## uck2a, Uridine-cytidine kinase 2-A, Danio rerio [Q7SYM0]

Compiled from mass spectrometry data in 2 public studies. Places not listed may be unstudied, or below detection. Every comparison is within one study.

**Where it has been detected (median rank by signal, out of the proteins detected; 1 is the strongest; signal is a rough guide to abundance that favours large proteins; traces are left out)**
- embryo  rank 3600 of 7700 (1 study)
- PAC2 cells  rank 4000 of 6400 (1 study)

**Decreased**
- day 14 (stationary phase) vs day 8 (exponential phase) — zebrafish PAC2 embryonic cell line cultured cells — 2.8-fold (n=4)